**Sus scrofa NP_001172107.1 (NADH dehydrogenase)**

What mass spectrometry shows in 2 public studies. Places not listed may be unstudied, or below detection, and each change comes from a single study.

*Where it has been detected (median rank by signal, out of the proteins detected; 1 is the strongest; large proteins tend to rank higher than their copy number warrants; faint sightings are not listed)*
  heart	no. 420 of 1300 (2 studies, 370 to 460)
  skeletal muscle (thigh)	no. 620 of 1700 (1 study)
  skeletal muscle (upper arm)	no. 620 of 1600 (1 study)
  triceps brachii muscle	no. 610 of 950 (1 study)
  biceps femoris muscle	no. 610 of 910 (1 study)
  skeletal muscle	no. 860 of 1800 (2 studies, 860 to 870)

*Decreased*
  DMD exon 52 deletion vs wild type, younger than 1 week, in skeletal muscle of domestic pigs: 1.7× (n=4)